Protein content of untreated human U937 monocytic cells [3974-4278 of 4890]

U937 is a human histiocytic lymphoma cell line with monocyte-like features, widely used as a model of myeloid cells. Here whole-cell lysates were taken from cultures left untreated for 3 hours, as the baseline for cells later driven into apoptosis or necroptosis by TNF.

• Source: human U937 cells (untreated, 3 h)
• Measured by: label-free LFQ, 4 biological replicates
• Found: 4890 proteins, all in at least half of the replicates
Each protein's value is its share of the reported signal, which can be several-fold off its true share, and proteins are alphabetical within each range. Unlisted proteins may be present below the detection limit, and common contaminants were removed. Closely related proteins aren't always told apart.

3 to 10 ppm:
ABCC4 (ATP-binding cassette sub-family C member 4); ACOT11 (Acyl-coenzyme A thioesterase 11); ACTR10 (Actin-related protein 10); ADAM9 (Disintegrin and metalloproteinase domain-containing protein 9); ADO (2-aminoethanethiol dioxygenase); AHCYL2 (Adenosylhomocysteinase 3); ALG13 (UDP-N-acetylglucosamine transferase subunit ALG13); ALG5 (Dolichyl-phosphate beta-glucosyltransferase); ANAPC4 (Anaphase-promoting complex subunit 4); ANKZF1 (tRNA endonuclease ANKZF1); ARHGEF40 (Rho guanine nucleotide exchange factor 40); ARK2N (Protein ARK2N); ARL2 (ADP-ribosylation factor-like protein 2); ASCC1 (Activating signal cointegrator 1 complex subunit 1); ATM (Serine-protein kinase ATM); BAG4 (BAG family molecular chaperone regulator 4); BAZ2A (Bromodomain adjacent to zinc finger domain protein 2A); BCAT1 (Branched-chain-amino-acid aminotransferase, cytosolic).
BCL10 (B-cell lymphoma/leukemia 10); BCR (Breakpoint cluster region protein); BCS1L (Mitochondrial chaperone BCS1); BDH2 (Dehydrogenase/reductase SDR family member 6); BECN1 (Beclin-1); BET1 (BET1 homolog); BET1L (BET1-like protein); BLOC1S4 (Biogenesis of lysosome-related organelles complex 1 subunit 4); BRAP (BRCA1-associated protein); BUD13 (BUD13 homolog); C15orf40 (UPF0235 protein C15orf40); C19orf47 (Uncharacterized protein C19orf47); CARD9 (Caspase recruitment domain-containing protein 9); CASP4 (Caspase-4); CCDC117 (Coiled-coil domain-containing protein 117); CCDC137 (Coiled-coil domain-containing protein 137); CCDC32 (Coiled-coil domain-containing protein 32); CCNL2 (Cyclin-L2).
CD151 (CD151 antigen); CD38 (ADP-ribosyl cyclase/cyclic ADP-ribose hydrolase 1); CDCA7L (Cell division cycle-associated 7-like protein); CDK2AP1/CDK2AP2 (Cyclin-dependent kinase 2-associated protein 1); CDKAL1 (Threonylcarbamoyladenosine tRNA methylthiotransferase); CDYL (Chromodomain Y-like protein); CELF1 (CUGBP Elav-like family member 1); CENPH (Centromere protein H); CEPT1 (Choline/ethanolaminephosphotransferase 1); CHCHD1 (Small ribosomal subunit protein mS37); CHMP3 (Charged multivesicular body protein 3); CHMP6 (Charged multivesicular body protein 6); CHPF2 (Chondroitin sulfate glucuronyltransferase); CIT (Citron Rho-interacting kinase); CKS2 (Cyclin-dependent kinases regulatory subunit 2); CLASRP (CLK4-associating serine/arginine rich protein); CLPTM1L (Lipid scramblase CLPTM1L); COG3 (Conserved oligomeric Golgi complex subunit 3).
COG6 (Conserved oligomeric Golgi complex subunit 6); COMMD6 (COMM domain-containing protein 6); COMMD7 (COMM domain-containing protein 7); COQ9 (Ubiquinone biosynthesis protein COQ9, mitochondrial); CORO1B (Coronin-1B); CRAT (Carnitine O-acetyltransferase); CYB5A (Cytochrome b5); CYBRD1 (Plasma membrane ascorbate-dependent reductase CYBRD1); DEGS1 (Sphingolipid delta(4)-desaturase DES1); DENND6A (Protein DENND6A); EARS2 (Nondiscriminating glutamyl-tRNA synthetase EARS2, mitochondrial); EIF4ENIF1 (Eukaryotic translation initiation factor 4E transporter); ERBIN (Erbin); ERCC3 (General transcription and DNA repair factor IIH helicase/translocase subunit XPB); ERGIC2 (Endoplasmic reticulum-Golgi intermediate compartment protein 2); ERICH1 (Glutamate-rich protein 1); EVI2B (Protein EVI2B); EXOC5 (Exocyst complex component 5).
EXOSC3 (Exosome complex component RRP40); F8A1 (40-kDa huntingtin-associated protein); FAM133B/FAM133A (Protein FAM133B); FAM76B (Protein FAM76B); FANCE (Fanconi anemia group E protein); FAP (Prolyl endopeptidase FAP); FASTKD1 (FAST kinase domain-containing protein 1, mitochondrial); FBXO30 (F-box only protein 30); FCHO1 (F-BAR domain only protein 1); FIBP (Acidic fibroblast growth factor intracellular-binding protein); FKBP7 (Peptidyl-prolyl cis-trans isomerase FKBP7); FKBPL (FK506-binding protein-like); FLVCR1 (Choline/ethanolamine transporter FLVCR1); FRYL (Protein furry homolog-like); FTH1 (Ferritin heavy chain); FUNDC2 (FUN14 domain-containing protein 2); FYTTD1 (UAP56-interacting factor); GAN (Gigaxonin).
GCA (Grancalcin); GCC1 (GRIP and coiled-coil domain-containing protein 1); GDE1 (Glycerophosphodiester phosphodiesterase 1); GHITM (Growth hormone-inducible transmembrane protein); GLE1 (mRNA export factor GLE1); GMPR (GMP reductase 1); GNE (Bifunctional UDP-N-acetylglucosamine 2-epimerase/N-acetylmannosamine kinase); GNPNAT1 (Glucosamine 6-phosphate N-acetyltransferase); GOLM2 (Protein GOLM2); GPATCH1 (G patch domain-containing protein 1); GSE1 (Genetic suppressor element 1); HAUS6 (HAUS augmin-like complex subunit 6); HAUS8 (HAUS augmin-like complex subunit 8); HOXA13 (Homeobox protein Hox-A13); HPS6 (BLOC-2 complex member HPS6); HSD17B12 (Very-long-chain 3-oxoacyl-CoA reductase); HSPA13 (Heat shock 70 kDa protein 13); IFT27 (Intraflagellar transport protein 27 homolog).
IL17RA (Interleukin-17 receptor A); IL2RG (Cytokine receptor common subunit gamma); INSR (Insulin receptor); INTS11 (Integrator complex subunit 11); INTS6 (Integrator complex subunit 6); IPO13 (Importin-13); ISOC1 (Isochorismatase domain-containing protein 1); ITCH (E3 ubiquitin-protein ligase Itchy homolog); ITPK1 (Inositol-tetrakisphosphate 1-kinase); KANK2 (KN motif and ankyrin repeat domain-containing protein 2); KATNA1 (Katanin p60 ATPase-containing subunit A1); KDELR2/KDELR1 (ER lumen protein-retaining receptor 2); KDM3A (Lysine-specific demethylase 3A); KDM4B (Lysine-specific demethylase 4B); KIF20B (Kinesin-like protein KIF20B); KIN (DNA/RNA-binding protein KIN17); KMT2D (Histone-lysine N-methyltransferase 2D); KNTC1 (Kinetochore-associated protein 1).
LAMTOR2 (Ragulator complex protein LAMTOR2); LIMD2 (LIM domain-containing protein 2); LPP (Lipoma-preferred partner); LRCH3 (DISP complex protein LRCH3); LRMDA (Leucine-rich melanocyte differentiation-associated protein); LRRC41 (Leucine-rich repeat-containing protein 41); LRSAM1 (E3 ubiquitin-protein ligase LRSAM1); LTN1 (E3 ubiquitin-protein ligase listerin); LYPLAL1 (Lysophospholipase-like protein 1); MAEA (E3 ubiquitin-protein transferase MAEA); MAN1A2 (Mannosyl-oligosaccharide 1,2-alpha-mannosidase IB); MANBA (Beta-mannosidase); MAP3K2 (Mitogen-activated protein kinase kinase kinase 2); MARK3 (MAP/microtubule affinity-regulating kinase 3); MCEMP1 (Mast cell-expressed membrane protein 1); MECR (Enoyl-[acyl-carrier-protein] reductase, mitochondrial); MED15 (Mediator of RNA polymerase II transcription subunit 15); MED24 (Mediator of RNA polymerase II transcription subunit 24).
MED28 (Mediator of RNA polymerase II transcription subunit 28); METTL16 (RNA N(6)-adenosine-methyltransferase METTL16); METTL26 (Methyltransferase-like 26); MGAT2 (Alpha-1,6-mannosyl-glycoprotein 2-beta-N-acetylglucosaminyltransferase); MGME1 (Mitochondrial genome maintenance exonuclease 1); MIB1 (E3 ubiquitin-protein ligase MIB1); MID1IP1 (Mid1-interacting protein 1); MIER1 (Mesoderm induction early response protein 1); MKNK1 (MAP kinase-interacting serine/threonine-protein kinase 1); MLF2 (Myeloid leukemia factor 2); MPZL1 (Myelin protein zero-like protein 1); MRFAP1 (MORF4 family-associated protein 1); MRGBP (MRG/MORF4L-binding protein); MRPL10 (Large ribosomal subunit protein uL10m); MRPL16 (Large ribosomal subunit protein uL16m); MRPL18 (Large ribosomal subunit protein uL18m); MRPL41 (Large ribosomal subunit protein mL41); MRPL45 (Large ribosomal subunit protein mL45).
MRPS15 (Small ribosomal subunit protein uS15m); MSI2 (RNA-binding protein Musashi homolog 2); MTF2 (Metal-response element-binding transcription factor 2); MTIF2 (Translation initiation factor IF-2, mitochondrial); MVK (Mevalonate kinase); MYB (Transcriptional activator Myb); NACC1 (Nucleus accumbens-associated protein 1); NCEH1 (Neutral cholesterol ester hydrolase 1); NCF2 (Neutrophil cytosol factor 2); NCK2 (Cytoplasmic protein NCK2); NCS1 (Neuronal calcium sensor 1); NDUFA6 (NADH dehydrogenase [ubiquinone] 1 alpha subcomplex subunit 6); NDUFB1 (NADH dehydrogenase [ubiquinone] 1 beta subcomplex subunit 1); NDUFB7 (NADH dehydrogenase [ubiquinone] 1 beta subcomplex subunit 7); NEK3 (Serine/threonine-protein kinase Nek3); NR3C1 (Glucocorticoid receptor); NSMCE4A (Non-structural maintenance of chromosomes element 4 homolog A); NUDT16 (U8 snoRNA-decapping enzyme).
NUFIP1 (FMR1-interacting protein NUFIP1); NUP42 (Nucleoporin NUP42); NXN (Nucleoredoxin); OSGEPL1 (tRNA N6-adenosine threonylcarbamoyltransferase, mitochondrial); OTULIN (Ubiquitin thioesterase otulin); OXSM (3-oxoacyl-[acyl-carrier-protein] synthase, mitochondrial); PAIP2 (Polyadenylate-binding protein-interacting protein 2); PCBP3 (Poly(rC)-binding protein 3); PEX16 (Peroxisomal membrane protein PEX16); PHF10 (PHD finger protein 10); PI4KB (Phosphatidylinositol 4-kinase beta); PIH1D1 (PIH1 domain-containing protein 1); PIK3R2 (Phosphatidylinositol 3-kinase regulatory subunit beta); PJA2 (E3 ubiquitin-protein ligase Praja-2); PLA2G15 (Lysosomal phospholipase A and acyltransferase); PLAU (Urokinase-type plasminogen activator); PLD3 (5'-3' exonuclease PLD3); POLB (DNA polymerase beta).
POLR3E (DNA-directed RNA polymerase III subunit RPC5); POLR3F (DNA-directed RNA polymerase III subunit RPC6); POLRMT (DNA-directed RNA polymerase, mitochondrial); POU2F1/POU2F3 (POU domain, class 2, transcription factor 1); PREX1 (Phosphatidylinositol 3,4,5-trisphosphate-dependent Rac exchanger 1 protein); PRKD2 (Serine/threonine-protein kinase D2); PRORP (Mitochondrial ribonuclease P catalytic subunit); PSMG3 (Proteasome assembly chaperone 3); PTGES2 (Prostaglandin E synthase 2); PTTG1IP (Pituitary tumor-transforming gene 1 protein-interacting protein); QNG1 (Queuosine 5'-phosphate N-glycosylase/hydrolase); RAB23 (Ras-related protein Rab-23); RAB24 (Ras-related protein Rab-24); RABGGTB (Geranylgeranyl transferase type-2 subunit beta); RANBP10 (Ran-binding protein 10); RBM38/RBM24 (RNA-binding protein 38); RBM45 (RNA-binding protein 45); RCC1L (RCC1-like G exchanging factor-like protein).
RIPK1 (Receptor-interacting serine/threonine-protein kinase 1); RMC1 (Regulator of MON1-CCZ1 complex); RP9 (Retinitis pigmentosa 9 protein); RPS6KA4 (Ribosomal protein S6 kinase alpha-4); RPS6KB1 (Ribosomal protein S6 kinase beta-1); S100A8 (Protein S100-A8); SCD5 (Stearoyl-CoA desaturase 5); SCFD2 (Sec1 family domain-containing protein 2); SDHAF4 (Succinate dehydrogenase assembly factor 4, mitochondrial); SETD1A (Histone-lysine N-methyltransferase SETD1A); SETDB1 (Histone-lysine N-methyltransferase SETDB1); SHCBP1 (SHC SH2 domain-binding protein 1); SIGLEC12 (Sialic acid-binding Ig-like lectin 12); SIGLEC7 (Sialic acid-binding Ig-like lectin 7); SIL1 (Nucleotide exchange factor SIL1); SLC12A2 (Solute carrier family 12 member 2); SLC25A29 (Mitochondrial basic amino acids transporter); SLC25A40 (Mitochondrial glutathione transporter SLC25A40).
SLC2A5 (Solute carrier family 2, facilitated glucose transporter member 5); SLC35E1 (Solute carrier family 35 member E1); SLC39A6 (Zinc transporter ZIP6); SLC4A7 (Sodium bicarbonate cotransporter 3); SLU7 (Pre-mRNA-splicing factor SLU7); SNRNP27 (U4/U6.U5 small nuclear ribonucleoprotein 27 kDa protein); SNX18 (Sorting nexin-18); SPTY2D1 (Protein SPT2 homolog); STAMBP (STAM-binding protein); STARD7 (StAR-related lipid transfer protein 7, mitochondrial); STRN3 (Striatin-3); SUN1 (SUN domain-containing protein 1); SYVN1 (E3 ubiquitin-protein ligase synoviolin); TADA3 (Transcriptional adapter 3); TAF2 (Transcription initiation factor TFIID subunit 2); TAF5 (Transcription initiation factor TFIID subunit 5); TAF8 (Transcription initiation factor TFIID subunit 8); TAMM41 (Phosphatidate cytidylyltransferase, mitochondrial).
TBC1D13 (TBC1 domain family member 13); TERF2 (Telomeric repeat-binding factor 2); TFB1M (Dimethyladenosine transferase 1, mitochondrial); THADA (tRNA (32-2'-O)-methyltransferase regulator THADA); TKFC (Triokinase/FMN cyclase); TMED5 (Transmembrane emp24 domain-containing protein 5); TMEM126A (Transmembrane protein 126A); TMEM160 (Transmembrane protein 160); TMEM161A (Transmembrane protein 161A); TMEM259 (Membralin); TMEM9 (Proton-transporting V-type ATPase complex assembly regulator TMEM9); TMUB1 (Transmembrane and ubiquitin-like domain-containing protein 1); TNFAIP2 (Tumor necrosis factor alpha-induced protein 2); TNIK (TRAF2 and NCK-interacting protein kinase); TP53I11 (Tumor protein p53-inducible protein 11); TRAF2 (TNF receptor-associated factor 2); TRAPPC12 (Trafficking protein particle complex subunit 12); TRAPPC13 (Trafficking protein particle complex subunit 13).
TRAPPC4 (Trafficking protein particle complex subunit 4); TRIAP1 (TP53-regulated inhibitor of apoptosis 1); TRIT1 (tRNA dimethylallyltransferase); TSEN2 (tRNA-splicing endonuclease subunit Sen2); TTC39C (Tetratricopeptide repeat protein 39C); TTI2 (TELO2-interacting protein 2); TUBGCP4 (Gamma-tubulin complex component 4); TWF1 (Twinfilin-1); UBIAD1 (UbiA prenyltransferase domain-containing protein 1); UIMC1 (BRCA1-A complex subunit RAP80); UNC119B (Protein unc-119 homolog B); USE1 (Vesicle transport protein USE1); VGLL4 (Transcription cofactor vestigial-like protein 4); VILL (Villin-like protein); VMA22 (Vacuolar ATPase assembly protein VMA22); VPS41 (Vacuolar protein sorting-associated protein 41 homolog); VPS45 (Vacuolar protein sorting-associated protein 45); WDR7 (WD repeat-containing protein 7).
XPNPEP3 (Xaa-Pro aminopeptidase 3); XRN1 (5'-3' exoribonuclease 1); YRDC (Threonylcarbamoyl-AMP synthase); ZBTB21 (Zinc finger and BTB domain-containing protein 21); ZFX (Zinc finger X-chromosomal protein); ZFYVE19 (Abscission/NoCut checkpoint regulator); ZHX1 (Zinc fingers and homeoboxes protein 1); ZNF148 (Zinc finger protein 148); ZNF24 (Zinc finger protein 24); ZNF516 (Zinc finger protein 516); ZNF609 (Zinc finger protein 609); ZNF766 (Zinc finger protein 766); ZNF800 (Zinc finger protein 800); ZNF830 (Zinc finger protein 830); ZNHIT3 (Zinc finger HIT domain-containing protein 3); ZWINT (Outer kinetochore KNL1 complex subunit ZWINT); ZZEF1 (Zinc finger ZZ-type and EF-hand domain-containing protein 1).